## Nuclease SbcCD subunit D (sbcD) in Staphylococcus aureus [Q2FYT4]

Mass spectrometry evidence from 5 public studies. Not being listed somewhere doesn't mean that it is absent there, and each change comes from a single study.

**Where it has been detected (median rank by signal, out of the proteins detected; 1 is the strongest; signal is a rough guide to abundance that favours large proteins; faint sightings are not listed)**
- cultured cells: no. 890 of 1500 (3 studies, 320 to 990)

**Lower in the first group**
- S. aureus Newman cultured in TSB | crizotinib (0.5x MIC, 2 h) vs untreated | 1.6x (n=3)
- ciprofloxacin-sensitive Staphylococcus aureus (strain NCTC 8325 background) | A549 cell infection environment vs TSB medium | 1.9x (n=3)